## Efcab10 – EF-hand calcium-binding domain-containing protein 10 in Mus musculus

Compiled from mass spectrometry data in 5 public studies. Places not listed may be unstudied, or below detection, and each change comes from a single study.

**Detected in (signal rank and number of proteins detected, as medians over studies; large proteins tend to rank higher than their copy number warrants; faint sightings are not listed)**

* testis [#3200 of 8400 (1 study)]
* sperm [#2500 of 4700 (2 studies, 2300 to 2700)]
* round spermatids [#3300 of 6100 (2 studies, 2600 to 4100)]

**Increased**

* round spermatids vs late diplotene spermatocytes — sorted male germ cells from mouse testis — 2.7× (n=3)